FTN_0632, Deoxyguanosinetriphosphate triphosphohydrolase-like protein, Francisella tularensis [A0Q5L0]

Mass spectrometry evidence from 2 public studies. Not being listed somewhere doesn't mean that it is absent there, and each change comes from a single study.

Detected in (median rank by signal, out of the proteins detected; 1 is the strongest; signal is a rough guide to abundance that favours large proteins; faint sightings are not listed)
cultured cells [no. 520 of 1300 (1 study)]

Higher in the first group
membrane-enriched fraction of Francisella tularensis subsp. novicida U112 cultures; lpxD1 null mutant vs wild type, both at 21 °C: 2.4× (n=3)
membrane-enriched fraction of Francisella tularensis subsp. novicida U112 cultures; lpxD1 null mutant vs wild type, both at 25 °C: 1.9× (n=3)